## Uncharacterized protein (CHLRE_03g145507v5) in Chlamydomonas reinhardtii

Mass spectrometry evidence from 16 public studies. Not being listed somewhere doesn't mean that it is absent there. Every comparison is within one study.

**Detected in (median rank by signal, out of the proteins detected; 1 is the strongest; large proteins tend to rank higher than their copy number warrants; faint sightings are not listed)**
- cultured cells; no. 780 of 2700 (15 studies, middle half 660 to 930)

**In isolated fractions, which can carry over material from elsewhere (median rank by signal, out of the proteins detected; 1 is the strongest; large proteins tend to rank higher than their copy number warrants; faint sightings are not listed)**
- cultured cells, thylakoid membranes; no. 320 of 1300 (1 study)

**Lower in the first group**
- Chlamydomonas reinhardtii CC-4349 cells grown photoautotrophically; very low CO2 (24 h) vs high CO2, in wild type: 1.5-fold (n=6)
- Chlamydomonas reinhardtii CC-4349 cells grown photoautotrophically; CP12 deletion vs wild type, at high CO2: 1.8-fold (n=6)